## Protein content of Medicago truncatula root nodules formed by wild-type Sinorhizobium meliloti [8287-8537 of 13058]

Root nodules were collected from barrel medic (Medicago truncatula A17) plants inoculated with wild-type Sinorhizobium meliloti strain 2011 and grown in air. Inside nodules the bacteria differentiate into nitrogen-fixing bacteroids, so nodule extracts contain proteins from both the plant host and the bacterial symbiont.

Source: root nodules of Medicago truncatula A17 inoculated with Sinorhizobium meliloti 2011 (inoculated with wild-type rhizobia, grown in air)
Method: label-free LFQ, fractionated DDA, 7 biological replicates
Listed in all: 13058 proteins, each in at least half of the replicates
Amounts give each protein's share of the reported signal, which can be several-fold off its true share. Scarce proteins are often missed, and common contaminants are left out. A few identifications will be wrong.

ID:35967898 (Transcription regulator lysR family) from Sinorhizobium meliloti: 12 ppm; 11408023 (Putative Ulp1 peptidase) from Medicago truncatula: 12 ppm; 11411618 (LRR receptor-like kinase family protein) from Medicago truncatula: 12 ppm; 25501779 (Peptidylprolyl isomerase) from Medicago truncatula: 12 ppm; 25501013 (EF hand calcium-binding family protein) from Medicago truncatula: 12 ppm; A0A072U920 (DUF21 domain plant protein) from Medicago truncatula: 12 ppm; bhbA (Methylmalonyl-CoA mutase) from Sinorhizobium meliloti: 12 ppm; 11417982 (Histidine kinase-, DNA gyrase B) from Medicago truncatula: 12 ppm; A0A072U1X8 (Riboflavin biosynthesis protein RibD) from Medicago truncatula: 12 ppm; ID:35968437 (Hypothetical protein) from Sinorhizobium meliloti: 12 ppm; 11421865 (Plant invertase/pectin methylesterase inhibitor) from Medicago truncatula: 12 ppm; MTR_8g033040 (Peroxisomal membrane protein PEX16) from Medicago truncatula: 12 ppm; 11419452 (Cyclin-dependent kinase) from Medicago truncatula: 12 ppm; ID:35937578 (Hypothetical protein) from Sinorhizobium meliloti: 12 ppm.
A0A072VK81 (Cystathionine beta-lyase) from Medicago truncatula: 12 ppm; nosF from Sinorhizobium meliloti: 12 ppm; 25479540 (Putative major facilitator, sugar transporter, major facilitator superfamily) from Medicago truncatula: 12 ppm; A0A072UFQ9 (Putative mitochondrial carrier protein) from Medicago truncatula: 12 ppm; repB3 (Putative smb01f11-replication protein) from Sinorhizobium meliloti: 12 ppm; ID:35921433 (ABC transporter,periplasmic solute-binding protein) from Sinorhizobium meliloti: 12 ppm; G7I7U5 (LA-related protein 6 LA RNA-binding domain protein) from Medicago truncatula: 12 ppm; 11443444 (FAM210B-like protein) from Medicago truncatula: 12 ppm; 11419613 (DNA-repair protein XRCC4, putative) from Medicago truncatula: 12 ppm; pepA2 (putative aminopeptidase) from Sinorhizobium meliloti: 12 ppm; 25489366 (ATP-binding protein, putative) from Medicago truncatula: 12 ppm; 25483534 (Peroxidase) from Medicago truncatula: 12 ppm; 11421947 (Putative endosulphine) from Medicago truncatula: 12 ppm; A0A072V205 (Double-stranded RNA-binding motif protein) from Medicago truncatula: 12 ppm.
ID:35969021 (Transcription regulator MarR family) from Sinorhizobium meliloti: 12 ppm; MTR_5g055170 (Amino-terminal domain cyclin) from Medicago truncatula: 12 ppm; A0A072V1D3 (COP1-interacting-like protein, putative) from Medicago truncatula: 12 ppm; A0A072U725 (Putative sulfite oxidase) from Medicago truncatula: 12 ppm; 11436384 (Putative transcription factor WD40-like family) from Medicago truncatula: 12 ppm; ID:35937362 (Galactitol 1-phosphate 5-dehydrogenase) from Sinorhizobium meliloti: 12 ppm; 25483943 (Carbonic anhydrase) from Medicago truncatula: 12 ppm; 25497153 (1-aminocyclopropane-1-carboxylate synthase) from Medicago truncatula: 12 ppm; 25487504 (Putative transcription factor C3H family) from Medicago truncatula: 12 ppm; G7L350 (Saccharopine dehydrogenase-like protein) from Medicago truncatula: 12 ppm; ID:35967804 (Putative transferase hexapeptide repeat containing protein) from Sinorhizobium meliloti: 12 ppm; A0A072U2R3 (Sugar porter (SP) family MFS transporter) from Medicago truncatula: 12 ppm; 11446887 (Ubiquinol oxidase) from Medicago truncatula: 12 ppm; 11410369 (Cyclic phosphodiesterase-like protein) from Medicago truncatula: 12 ppm.
11413056 (Abscisic acid receptor) from Medicago truncatula: 12 ppm; 11430465 (Putative NAD(P)H oxidase (H(2)O(2)-forming)) from Medicago truncatula: 12 ppm; 11431842 (Coclaurine N-methyltransferase) from Medicago truncatula: 12 ppm; 11415047 (Calcium-dependent ARF-type GTPase activating family protein) from Medicago truncatula: 12 ppm; 11416706 (Putative eukaryotic rRNA processing) from Medicago truncatula: 12 ppm; alr (Putative alanine racemase) from Sinorhizobium meliloti: 12 ppm; 11424134 (Putative solute carrier family 35 member SLC35F1/F2/F6) from Medicago truncatula: 12 ppm; 11409887 (Anion transporter 4) from Medicago truncatula: 12 ppm; 11406280 (Phosphatidylinositol-3,4,5-trisphosphate 3-phosphatase) from Medicago truncatula: 12 ppm; 25496685 (DNA polymerase epsilon subunit) from Medicago truncatula: 12 ppm; choW (Putative choline ABC transporter,permease component) from Sinorhizobium meliloti: 12 ppm; 11411447 (Putative ribonuclease T(2)) from Medicago truncatula: 12 ppm; 11422700 (Transmembrane protein, putative) from Medicago truncatula: 12 ppm; A0A072TUF6 (p-loop nucleoside triphosphate hydrolase superfamily protein) from Medicago truncatula: 12 ppm.
A0A072USQ3 (U-box kinase family protein) from Medicago truncatula: 12 ppm; 25492050 (Xyloglucan endotransglucosylase/hydrolase) from Medicago truncatula: 11 ppm; G7KBX5 (Peroxisomal membrane carrier protein) from Medicago truncatula: 11 ppm; 11407014 (Transmembrane protein, putative) from Medicago truncatula: 11 ppm; 11431306 (Putative amino acid transporter, transmembrane domain-containing protein) from Medicago truncatula: 11 ppm; 11408899 (Double-stranded RNA-binding motif protein) from Medicago truncatula: 11 ppm; A0A072VRA5 (Carbon-nitrogen family hydrolase) from Medicago truncatula: 11 ppm; 11420295 (Hsp20/alpha crystallin family protein) from Medicago truncatula: 11 ppm; G7LET0 (Divergent CRAL/TRIO domain protein) from Medicago truncatula: 11 ppm; 11412826 (40S ribosomal protein S4) from Medicago truncatula: 11 ppm; 11420371 (Phospholipase D) from Medicago truncatula: 11 ppm; 25488393 (Peptidyl-prolyl cis-trans isomerase) from Medicago truncatula: 11 ppm; 25489522 (KDEL-tailed cysteine endopeptidase CEP1) from Medicago truncatula: 11 ppm; 11408657 (Potassium transporter) from Medicago truncatula: 11 ppm.
G7KGC7 (FMP32-like protein) from Medicago truncatula: 11 ppm; 11407016 (Putative transcription factor MYB family) from Medicago truncatula: 11 ppm; ID:35934514 (putative 5-oxoprolinase) from Sinorhizobium meliloti: 11 ppm; 11427930 (Phosphatase 2C family protein) from Medicago truncatula: 11 ppm; 11413087 (Calcium-dependent kinase) from Medicago truncatula: 11 ppm; 11445170 (Putative oxoglutarate/iron-dependent dioxygenase, non-heme dioxygenase domain-containing protein) from Medicago truncatula: 11 ppm; G7IHS1 (Histidine methyltransferase-like protein) from Medicago truncatula: 11 ppm; A0A072U630 (Polygalacturonase) from Medicago truncatula: 11 ppm; 11431334 (GDSL-like lipase/acylhydrolase) from Medicago truncatula: 11 ppm; ispDF (2-C-methyl-D-erythritol 4-phosphate cytidylyltransferase / 2C-methyl-D-erythritol 2,4-cyclodiphosphate synthase) from Sinorhizobium meliloti: 11 ppm; MTR_1g035190 (Cytochrome P450 family 71 protein) from Medicago truncatula: 11 ppm; 25493899 (Acyl-CoA-binding domain protein) from Medicago truncatula: 11 ppm; lipB (putative octanoyltransferase) from Sinorhizobium meliloti: 11 ppm; 11432974 (Uncharacterized protein) from Medicago truncatula: 11 ppm.
MTR_4g045973 (Diacylglycerol kinase) from Medicago truncatula: 11 ppm; 25497372 (Myb/SANT-like DNA-binding domain protein) from Medicago truncatula: 11 ppm; 25498754 (PHD finger alfin-like protein) from Medicago truncatula: 11 ppm; 11415024 (Homeodomain-related) from Medicago truncatula: 11 ppm; 11429396 (Uncharacterized protein) from Medicago truncatula: 11 ppm; G7K2U7 (C-4 methylsterol oxidase) from Medicago truncatula: 11 ppm; G7ZY18 (Monoglyceride lipase) from Medicago truncatula: 11 ppm; MTR_0325s0020 (FKBP12-interacting protein of 37 kDa-like protein, putative) from Medicago truncatula: 11 ppm; 11434131 (Serine kinase-like protein) from Medicago truncatula: 11 ppm; 11442912 (GDSL esterase/lipase plant-like protein) from Medicago truncatula: 11 ppm; 25500194 (NADP-dependent alkenal double bond reductase) from Medicago truncatula: 11 ppm; ID:35917876 (Putative hydrolase) from Sinorhizobium meliloti: 11 ppm; 11433069 (2OG-Fe(II) oxygenase) from Medicago truncatula: 11 ppm; ID:35967426 (hypothetical protein) from Sinorhizobium meliloti: 11 ppm.
25496860 (Lysine-specific histone demethylase-like protein) from Medicago truncatula: 11 ppm; 11424985 (Anaphase-promoting complex subunit 1) from Medicago truncatula: 11 ppm; MTR_2g098920 (FAR-RED impaired response-like protein) from Medicago truncatula: 11 ppm; 11443965 (Annexin) from Medicago truncatula: 11 ppm; 25501567 (Mechanosensitive ion channel protein) from Medicago truncatula: 11 ppm; MTR_8g039530 (Inositol polyphosphate multikinase) from Medicago truncatula: 11 ppm; 25487524 (Stress responsive A/B barrel domain protein) from Medicago truncatula: 11 ppm; 11405947 (Nicotianamine synthase-like protein) from Medicago truncatula: 11 ppm; 11427084 (Transmembrane protein, putative) from Medicago truncatula: 11 ppm; mak (Putative fructokinase) from Sinorhizobium meliloti: 11 ppm; 25485998 (LRR receptor-like kinase) from Medicago truncatula: 11 ppm; 11426745 (Protein TIC 55) from Medicago truncatula: 11 ppm; 25501886 (Enhancer of polycomb-like protein) from Medicago truncatula: 11 ppm; MTR_6g011700 (Cullin 3B) from Medicago truncatula: 11 ppm.
MTR_3g463620 (p23-like NUD (Nuclear distribution)-like protein) from Medicago truncatula: 11 ppm; 11445033 (Purple acid phosphatase) from Medicago truncatula: 11 ppm; G7J351 (E3 ubiquitin-protein ligase RGLG2-like protein) from Medicago truncatula: 11 ppm; 11428919 (Glycosyltransferase) from Medicago truncatula: 11 ppm; 25482764 (Putative nucleotide-binding alpha-beta plait domain-containing protein) from Medicago truncatula: 11 ppm; ID:35967598 (Putative amino acid-binding periplasmic protein) from Sinorhizobium meliloti: 11 ppm; 11414428 (Haloacid dehalogenase-like hydrolase) from Medicago truncatula: 11 ppm; G7IHV3 (Uncharacterized protein) from Medicago truncatula: 11 ppm; G7L934 (Phosphoinositide phosphatase SAC4) from Medicago truncatula: 11 ppm; ID:35965391 (hypothetical protein) from Sinorhizobium meliloti: 11 ppm; 25488665 (C2H2 type zf-met: zinc-finger protein) from Medicago truncatula: 11 ppm; 25481219 (Macrophage migration inhibition factor-like protein) from Medicago truncatula: 11 ppm; ID:35968215 (Oxidoreductase) from Sinorhizobium meliloti: 11 ppm; 25490256 (Filament-plant-like protein) from Medicago truncatula: 11 ppm.
G7KUW6 (E3 ubiquitin protein ligase) from Medicago truncatula: 11 ppm; 11444208 (CDPK adapter protein, putative) from Medicago truncatula: 11 ppm; gcd (putative glucose dehydrogenase (pyrroloquinoline-quinone) protein) from Sinorhizobium meliloti: 11 ppm; MTR_1g107375 (Glycosyltransferase) from Medicago truncatula: 11 ppm; MTR_4g084130 (Putative chaperonin Cpn60/TCP-1 family, groEL-like apical domain, groEL-like equatorial) from Medicago truncatula: 11 ppm; ID:35966938 (hypothetical protein) from Sinorhizobium meliloti: 11 ppm; asnO (Asparagine synthase) from Sinorhizobium meliloti: 11 ppm; ID:35919891 (hypothetical protein) from Sinorhizobium meliloti: 11 ppm; 11443510 (Actin-related protein 2/3 complex subunit) from Medicago truncatula: 11 ppm; kdsB2 (putative 3-deoxy-manno-octulosonate cytidylyltransferase (CMP KDO transferase),involved in the polymerization of the Kdo homopolymeric capsule) from Sinorhizobium meliloti: 11 ppm; ID:35968193 (hypothetical protein) from Sinorhizobium meliloti: 11 ppm; exsI (Putative transcriptional regulator) from Sinorhizobium meliloti: 11 ppm; 11437558 (15-cis-zeta-carotene isomerase) from Medicago truncatula: 11 ppm; 11438465 (Putative peptide-N(4)-(N-acetyl-beta-glucosaminyl)asparagine amidase) from Medicago truncatula: 11 ppm.
11414485 (Glycosyltransferase) from Medicago truncatula: 11 ppm; MTR_1g072580 (Tudor/PWWP/MBT superfamily protein) from Medicago truncatula: 11 ppm; lpsE (lipopolysaccharide core biosynthesis glycosyl transferase) from Sinorhizobium meliloti: 11 ppm; fixK2 (FixK2 transcriptional regulator) from Sinorhizobium meliloti: 11 ppm; 25499483 (Receptor-kinase-like protein) from Medicago truncatula: 11 ppm; dppD2 (Putative dipeptide transport ATP-binding ABC transporter) from Sinorhizobium meliloti: 11 ppm; ID:35965974 (Putative acyl-CoA dehydrogenase) from Sinorhizobium meliloti: 11 ppm; 25495147 (Putative transcription factor C3H family) from Medicago truncatula: 11 ppm; G7IC27 (Elongation factor 1-alpha) from Medicago truncatula: 11 ppm; 25481974 (2OG-Fe(II) oxygenase family oxidoreductase) from Medicago truncatula: 11 ppm; ID:35967866 (ABC transporter,periplasmic substrate binding protein) from Sinorhizobium meliloti: 11 ppm; MTR_0042s0230 (Benzyl alcohol O-benzoyltransferase) from Medicago truncatula: 11 ppm; 25487914 (Peroxidase) from Medicago truncatula: 11 ppm; MTR_5g043480 (UvrB/uvrC domain protein) from Medicago truncatula: 11 ppm.
A0A072UFQ1 (Serine/threonine-protein phosphatase) from Medicago truncatula: 11 ppm; 11418571 (Putative transcription factor C3H family) from Medicago truncatula: 11 ppm; 25496161 (Import inner membrane translocase subunit tim16-like protein) from Medicago truncatula: 11 ppm; pit2 (putative phosphate permease) from Sinorhizobium meliloti: 11 ppm; 11429318 (4-coumarate:CoA ligase-like protein) from Medicago truncatula: 11 ppm; 11438115 (Uncharacterized protein) from Medicago truncatula: 11 ppm; MTR_3g100180 (Myb-like DNA-binding domain protein) from Medicago truncatula: 11 ppm; 25484321 (Iron-sulfur nubpl-like protein) from Medicago truncatula: 11 ppm; A0A072VCI7 (Putative transcription factor WRKY family) from Medicago truncatula: 11 ppm; ID:35922556 (ABC transporter,ATP-binding protein) from Sinorhizobium meliloti: 11 ppm; 11406426 (Superoxide dismutase) from Medicago truncatula: 11 ppm; 25492780 (Plasma-membrane choline transporter family protein) from Medicago truncatula: 11 ppm; G7K791 (LRR receptor-like kinase) from Medicago truncatula: 11 ppm; 25500710 (DEAD-box ATP-dependent RNA helicase family protein) from Medicago truncatula: 11 ppm.
11431474 (Uncharacterized protein) from Medicago truncatula: 11 ppm; ID:35968559 (Sugar-binding periplasmic protein precursor) from Sinorhizobium meliloti: 11 ppm; ID:35973375 (Putative amino-acid ABC transporter ATP-binding protein) from Sinorhizobium meliloti: 11 ppm; ID:35969133 (Putative DL-2-aminoadipic acid ABC transporter,permease component) from Sinorhizobium meliloti: 11 ppm; 11441471 (ATP-dependent Clp protease regulatory subunit ClpX) from Medicago truncatula: 11 ppm; A0A072VQ34 (White-brown-complex ABC transporter family protein) from Medicago truncatula: 11 ppm; 11432171 (Transcription initiation factor TFIID subunit 10) from Medicago truncatula: 11 ppm; 11440839 (Anaphase-promoting complex subunit 7) from Medicago truncatula: 11 ppm; 11408211 (KxDL motif CG10681-like protein) from Medicago truncatula: 11 ppm; 11435791 (Putative U3 small nucleolar RNA-associated protein) from Medicago truncatula: 11 ppm; MTR_8g088590 (Integrin-linked kinase family protein) from Medicago truncatula: 11 ppm; ID:35965267 (Putative HTH-type transcriptional regulator) from Sinorhizobium meliloti: 11 ppm; corA2 (putative magnesium and cobalt transport transmembrane protein) from Sinorhizobium meliloti: 11 ppm; G7IBY6 (BZIP transcription factor) from Medicago truncatula: 11 ppm.
11416981 (Orcinol O-methyltransferase) from Medicago truncatula: 11 ppm; G7JW19 (Putative major sperm protein (MSP)) from Medicago truncatula: 11 ppm; 25486615 (Nucleic acid-binding protein, putative) from Medicago truncatula: 11 ppm; 11438348 (Ubiquitin-specific protease family C19 protein) from Medicago truncatula: 11 ppm; ID:35966964 (hypothetical protein) from Sinorhizobium meliloti: 11 ppm; 11406664 (Glycosyltransferase) from Medicago truncatula: 11 ppm; G7KY75 (LRR receptor-like kinase) from Medicago truncatula: 11 ppm; G7J2C1 (Cytosolic endo-beta-N-acetylglucosaminidase) from Medicago truncatula: 11 ppm; 11439120 (Pigment defective 320 protein) from Medicago truncatula: 11 ppm; MTR_7g107280 (Plant organelle RNA recognition domain protein) from Medicago truncatula: 11 ppm; ID:35966696 (Hypothetical protein) from Sinorhizobium meliloti: 11 ppm; G7JYS9 (ACT-like tyrosine kinase family protein) from Medicago truncatula: 11 ppm; MTR_1g043320 (Leguminosin group485 secreted peptide) from Medicago truncatula: 11 ppm; G7L0J6 (3-5 exonuclease) from Medicago truncatula: 11 ppm.
11409239 (Long-chain fatty acyl CoA ligase, putative) from Medicago truncatula: 11 ppm; A0A072TP30 (Endoplasmic reticulum-type calcium-transporting ATPase) from Medicago truncatula: 11 ppm; 11428642 (NLI interacting factor-like phosphatase) from Medicago truncatula: 11 ppm; 11408401 (DUF640 family protein) from Medicago truncatula: 11 ppm; G7JX38 (NAC transcription factor-like protein) from Medicago truncatula: 11 ppm; 11411871 (Late embryogenesis abundant D-like protein) from Medicago truncatula: 11 ppm; A0A072VAF7 (7,8-dihydroneopterin aldolase) from Medicago truncatula: 11 ppm; 25485546 (Serine/threonine protein phosphatase 2A regulatory subunit) from Medicago truncatula: 11 ppm; 11435845 (Transmembrane protein, putative) from Medicago truncatula: 11 ppm; 11433630 (LRR receptor-like kinase family protein) from Medicago truncatula: 11 ppm; 11429039 (Nucleotide exchange factor SIL1) from Medicago truncatula: 11 ppm; 11433912 (LRR receptor-like kinase family protein) from Medicago truncatula: 11 ppm; MTR_1g096970 (DUF668 family protein) from Medicago truncatula: 11 ppm; 11420743 (Transmembrane protein, putative) from Medicago truncatula: 11 ppm.
11411399 (Carboxyl-terminal peptidase) from Medicago truncatula: 11 ppm; 25482732 (Kunitz type trypsin inhibitor / Alpha-fucosidase) from Medicago truncatula: 11 ppm; ID:35965995 (Aspartate aminotransferase) from Sinorhizobium meliloti: 11 ppm; 11434253 (Hsp20/alpha crystallin family protein) from Medicago truncatula: 11 ppm; 25488484 (Uncharacterized protein) from Medicago truncatula: 11 ppm; A0A072U9U8 (ABC transporter family protein) from Medicago truncatula: 11 ppm; G7KQW9 (Putative signal-recognition-particle GTPase) from Medicago truncatula: 11 ppm; ID:35934490 (Putative sugar ABC transporter,ATP-binding protein) from Sinorhizobium meliloti: 11 ppm; aat (Leucyl/phenylalanyl-tRNA--protein transferase) from Sinorhizobium meliloti: 11 ppm; 11419743 (isoflavone 7-O-methyltransferase) from Medicago truncatula: 11 ppm; 11412939 (ADP-ribosylation factor GTPase-activating protein AGD10) from Medicago truncatula: 11 ppm; aglA (putative alpha-glucosidase) from Sinorhizobium meliloti: 11 ppm; ID:35934942 (Short chain alcohol dehydrogenase/reductase) from Sinorhizobium meliloti: 11 ppm; 11429490 (PPR containing plant-like protein) from Medicago truncatula: 11 ppm.
G7L657 (Anthocyanin 5-aromatic acyltransferase) from Medicago truncatula: 11 ppm; 11427880 (Plant U-box protein, putative) from Medicago truncatula: 11 ppm; MTR_4g098530 (Plant intracellular ras group-related LRR protein) from Medicago truncatula: 11 ppm; 11424830 (Syntaxin of plants protein) from Medicago truncatula: 11 ppm; 25482811 (Putative transcription factor C2H2 family) from Medicago truncatula: 11 ppm; 25489854 (Adenine/guanine permease AZG2-like protein) from Medicago truncatula: 11 ppm; 11420118 (YGL010w-like protein) from Medicago truncatula: 11 ppm; G7JAF7 (Cysteinyl-tRNA synthetase) from Medicago truncatula: 11 ppm; ID:35935467 (Putative Trap-type pentose monosaccharide transport system,periplasmic solute-binding protein) from Sinorhizobium meliloti: 11 ppm; 11431644 (Periodic tryptophan protein) from Medicago truncatula: 11 ppm; MTR_5g039690 (Putative ran-interacting Mog1 protein) from Medicago truncatula: 11 ppm; 25495967 (Putative adenosinetriphosphatase) from Medicago truncatula: 11 ppm; 11442996 (Putative rmlC-like jelly roll protein) from Medicago truncatula: 11 ppm; 11440508 (Protein DETOXIFICATION) from Medicago truncatula: 11 ppm.
ID:35965454 (Putative gamma-D-glutamyl-L-diamino acid endopeptidase II) from Sinorhizobium meliloti: 11 ppm; mobB (putative molybdopterin-guanine dinucleotide biosynthesis protein) from Sinorhizobium meliloti: 11 ppm; 11430828 (Myb-like transcription factor family protein) from Medicago truncatula: 11 ppm; 11436338 (MYB transcription factor MYB91) from Medicago truncatula: 11 ppm; 11411115 (Putative lyase) from Medicago truncatula: 11 ppm; A0A072TL56 (LRR receptor-like kinase plant-like protein) from Medicago truncatula: 11 ppm; 11445022 (Iron-regulated ABC transporter membrane component SufB) from Medicago truncatula: 11 ppm; 11417386 (M-phase phosphoprotein) from Medicago truncatula: 11 ppm; G7J458 (Hexosyltransferase) from Medicago truncatula: 11 ppm; aroQ (Putative 3-dehydroquinate dehydratase) from Sinorhizobium meliloti: 11 ppm; 25502286 (Plant/T8M16-80 protein) from Medicago truncatula: 11 ppm; ID:35966974 (hypothetical protein) from Sinorhizobium meliloti: 11 ppm; MTR_3g086020 (Anthranilate N-benzoyltransferase) from Medicago truncatula: 11 ppm.